Sus scrofa FBLN5 – Fibulin-5

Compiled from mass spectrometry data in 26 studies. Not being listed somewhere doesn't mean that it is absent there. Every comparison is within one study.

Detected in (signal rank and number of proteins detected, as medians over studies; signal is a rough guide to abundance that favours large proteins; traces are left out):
* artery — no. 4 of 2100 (1 study)
* lung — no. 140 of 4200 (2 studies, 110 to 160)
* lung lower lobe — no. 190 of 3200 (1 study)
* lung — no. 250 of 4600 (1 study)
* lung upper lobe — no. 210 of 2900 (1 study)
* breast — no. 200 of 2200 (1 study)
* longissimus dorsi muscle — no. 300 of 5100 (1 study)
* heart — no. 280 of 2400 (1 study)
* left atrium — no. 430 of 5200 (1 study)
* cerebrospinal fluid — no. 180 of 740 (1 study)
* right atrium — no. 470 of 5200 (1 study)
* vocal fold — no. 330 of 1600 (1 study)
* endometrium — no. 850 of 5100 (1 study)
* skeletal muscle — no. 710 of 3000 (1 study)
* right ventricle — no. 920 of 5000 (1 study)
* small intestine submucosa — no. 510 of 1300 (1 study)
* fermented sausage (Sus scrofa with Lactococcus lactis) — no. 630 of 1900 (1 study)
* heart left ventricle — no. 730 of 2400 (2 studies, 590 to 870)
* left ventricle — no. 1100 of 5000 (1 study)
* blood plasma — no. 600 of 1000 (1 study)
* pancreas — no. 1500 of 6500 (2 studies, 1100 to 2000)
* pituitary gland — no. 2200 of 6400 (1 study)
* liver — no. 2300 of 5600 (1 study)
* kidney — no. 1900 of 3300 (1 study)
* granulosa cells — no. 2500 of 4300 (1 study)

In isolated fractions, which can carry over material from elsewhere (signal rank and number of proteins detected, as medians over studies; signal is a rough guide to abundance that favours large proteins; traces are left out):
* artery, decellularized extracellular matrix — no. 5 of 2400 (1 study)
* breast, decellularized extracellular matrix — no. 17 of 1300 (1 study)
* heart, extracellular matrix — no. 54 of 530 (1 study)
* adrenal cortex, extracellular matrix — no. 20 of 72 (1 study)
* stomach, decellularized extracellular matrix — no. 63 of 660 (1 study)
* small intestine, decellularized extracellular matrix — no. 180 of 730 (1 study)

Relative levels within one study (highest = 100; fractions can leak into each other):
* left atrium 100, right atrium 98, right ventricle 31, left ventricle 28

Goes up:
* 360 days vs 60 days of age — backfat of Ningxiang barrow pigs — 1.5-fold (n=3)

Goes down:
* 6 months vs 0 months old, large-body Lijiang pigs — longissimus dorsi muscle of large-body Lijiang pigs — 2.9-fold (n=3)
* 6 months vs 0 months old, small-body Lijiang pigs — longissimus dorsi muscle of small-body Lijiang pigs — 3.3-fold (n=3)
* Duchenne muscular dystrophy model (DMD exon 52 deletion) vs wild type — skeletal muscle (tibialis cranialis) of 3.5-month-old pigs — 1.8-fold (n=3)
* adult pig vs piglet source tissue — decellularized stomach extracellular matrix from pigs — 2.9-fold (n=3)

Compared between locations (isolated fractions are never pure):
* left atrium vs left ventricle — heart tissue biopsies of pigs — 3.6-fold higher (n=3)
* right atrium vs right ventricle — heart tissue biopsies of pigs — 2.7-fold higher (n=3)